Ermn (Ermin), Mus musculus

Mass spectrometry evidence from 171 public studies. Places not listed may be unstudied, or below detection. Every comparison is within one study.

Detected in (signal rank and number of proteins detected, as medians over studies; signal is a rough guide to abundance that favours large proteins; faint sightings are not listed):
  spinal cord | no. 400 of 3300 (6 studies, 200 to 1000)
  midbrain | no. 540 of 5100 (1 study)
  ventral tegmental area | no. 440 of 3200 (1 study)
  astrocytes | no. 760 of 6200 (1 study)
  corpus callosum | no. 800 of 5100 (2 studies, 250 to 1400)
  brainstem | no. 880 of 5000 (2 studies, 350 to 1400)
  thalamus | no. 900 of 5200 (2 studies)
  frontal cortex | no. 820 of 4200 (3 studies, 780 to 1600)
  cerebellum | no. 860 of 3600 (11 studies, middle half 680 to 1400)
  striatum | no. 1000 of 4900 (10 studies, middle half 830 to 1100)
  forebrain | no. 1000 of 4700 (2 studies, 880 to 1100)
  hypothalamus | no. 950 of 3900 (9 studies, middle half 640 to 1100)
  brain | no. 1000 of 4400 (40 studies, middle half 820 to 1500)
  hippocampal CA pyramidal cell layer | no. 1000 of 3800 (1 study)
  hippocampus | no. 1200 of 4200 (42 studies, middle half 920 to 1600)
  nucleus accumbens | no. 1100 of 3400 (2 studies, 1000 to 1200)
  cerebral cortex | no. 1400 of 4500 (13 studies, middle half 980 to 1700)
  olfactory bulb | no. 1600 of 5200 (2 studies, 1000 to 2100)
  ventral mesencephalon | no. 830 of 1500 (1 study)
  caudate putamen | no. 860 of 1500 (1 study)
  medial forebrain bundle | no. 880 of 1500 (1 study)
  cortex | no. 1500 of 4200 (3 studies, 740 to 1500)
  dentate gyrus | no. 1600 of 4700 (1 study)
  motor cortex | no. 1100 of 2100 (1 study)
  Purkinje cells | no. 1400 of 2600 (1 study)
  dentate gyrus granule cell layer | no. 1800 of 3700 (1 study)
  inhibitory forebrain neurons | no. 1900 of 3800 (1 study)
  neural retina | no. 2400 of 5300 (1 study)
  prefrontal cortex | no. 2500 of 5600 (4 studies, 1400 to 3600)
  cortical GFP-negative cells | no. 2200 of 3900 (2 studies, 2100 to 2200)
  Th17 cells | no. 2300 of 4600 (2 studies, 1300 to 3400)
  circle of Willis | no. 2400 of 4000 (1 study)
  hippocampal graft (Homo sapiens with Mus musculus) | no. 3400 of 7600 (1 study)
  microglia | no. 3300 of 7000 (3 studies, 3100 to 4100)
  kidney | no. 4300 of 11000 (1 study)
  γδT17 cells | no. 4300 of 6100 (1 study)
  brain endothelial cells | no. 4900 of 7200 (1 study)

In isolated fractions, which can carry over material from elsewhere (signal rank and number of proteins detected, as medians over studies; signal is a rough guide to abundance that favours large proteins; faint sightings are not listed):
  brain and spinal cord, myelin | no. 170 of 4400 (1 study)
  spinal cord, insoluble fraction | no. 270 of 3800 (1 study)
  brain, myelin | no. 180 of 840 (4 studies, 120 to 420)
  brain, synaptic vesicles | no. 590 of 3100 (1 study)
  brain, mitochondria | no. 570 of 2400 (1 study)
  striatum, synaptosomes | no. 1000 of 7800 (1 study)
  cerebellum, synaptic membranes | no. 680 of 3000 (1 study)
  cerebral cortex, synaptoneurosomes | no. 1000 of 5500 (2 studies, 680 to 1300)
  synaptosomes | no. 800 of 3000 (1 study)
  inferior colliculus, synaptosome-enriched P2 fraction | no. 1100 of 4700 (1 study)
  brain, synaptoneurosomes | no. 1000 of 4300 (1 study)
  brain, membranes | no. 1000 of 3900 (3 studies, 810 to 1100)
  hippocampus, synaptosomes | no. 1500 of 8100 (1 study)
  cerebral cortex, synaptosomes | no. 1700 of 8100 (1 study)
  hippocampus, cytosol | no. 1700 of 7800 (1 study)

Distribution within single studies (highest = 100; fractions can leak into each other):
  brain 100, kidney 9, liver 4
  microglia 100
  cerebellum 100, hippocampus 49, cerebral cortex 36
  brain 100, liver 19, kidney 16
  brain 100
  dorsal spinal cord 100, dorsal root ganglion 2, sciatic nerve 1
  tectum 100, striatum 90, septum 83, hippocampus 69, down to olfactory bulb 33

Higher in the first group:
  splenic CD23+ B cells from mice, purified and stimulated in vitro | TLR9 ligand added vs none, in wild-type B cells stimulated with anti-IgM and anti-CD40 | 7.5-fold (n=4)
  splenic CD23+ B cells from mice, purified and stimulated in vitro | TLR9 ligand added vs none, in Rock1 knockout B cells stimulated with anti-IgM and anti-CD40 | 5.5-fold (n=4)
  brain of C57BL/6J mice | 4 weeks vs 1 week of age | 6.2-fold (n=9)
  in vitro activated cytotoxic T lymphocytes from mouse, maintained in IL-2 | Usp30 knockout vs wild type, both restimulated with anti-CD3 for 4.5 h | 2-fold (n=4)
  frontal cortex of wild-type mice | 18 months vs 10 weeks of age | 1.5-fold (n=4)
  YFP-high sorted Purkinje neurons of mice | Mfn2 knockout vs control, at 8 weeks | 1.8-fold (n=3)
  in vitro-expanded IL-17-producing γδ T cells from mouse lymph nodes | IL-1β and IL-23 (psoriatic) vs IL-7 alone (homeostatic) | 2.4-fold (n=12)

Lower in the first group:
  brainstem of 10-day-old mice | Pex2 knockout vs control | 1.9-fold (n=5)
  in vitro differentiated Th17 T cells from mouse | Stat3 S727 mutant vs wild type | 3.4-fold (n=4)

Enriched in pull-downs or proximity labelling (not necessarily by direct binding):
  streptavidin pull-downs of biotinylated proteins from brain of adult mice | Arl13b-TurboID vs wild type without TurboID | 9.5-fold (n=3)

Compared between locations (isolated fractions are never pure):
  Mus musculus | isolated brain endothelial cells vs full brain tissue | 220-fold lower (n=4)
  Mus musculus | GFP-positive interneurons vs GFP-negative cells, both sham | 2.6-fold lower (n=6)
  Mus musculus | dentate gyrus granule cells vs CA pyramidal cells | 2.2-fold lower (n=2)
  Mus musculus | dorsal spinal cord vs dorsal root ganglia | 38-fold higher (n=6)
  Mus musculus | kidney vs brain | 12-fold lower (n=2)
  Mus musculus | kidney vs brain | 6.5-fold lower (n=2)
  Mus musculus | liver vs brain | 24-fold lower (n=2)
  Mus musculus | liver vs brain | 5.3-fold lower (n=2)

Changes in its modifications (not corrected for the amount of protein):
  S211 phosphorylation (Q5EBJ4): brain (anterior left hemisphere) of mice | P301S (PS19) tauopathy model vs wild type | 1.5-fold lower (n=4)